SENP3 (ULP_PROTEASE domain-containing protein) in Chlorocebus sabaeus

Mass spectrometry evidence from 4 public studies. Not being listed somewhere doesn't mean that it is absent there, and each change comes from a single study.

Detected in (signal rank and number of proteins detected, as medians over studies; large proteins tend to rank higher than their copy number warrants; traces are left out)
- COS-7 cells  rank 3000 of 7900 (1 study)
- Vero E6 cells  rank 3000 of 5100 (2 studies, 1800 to 4300)
- Vero E6 cells (Chlorocebus sabaeus with Severe acute respiratory syndrome coronavirus 2)  rank 3100 of 4400 (3 studies, 2900 to 4200)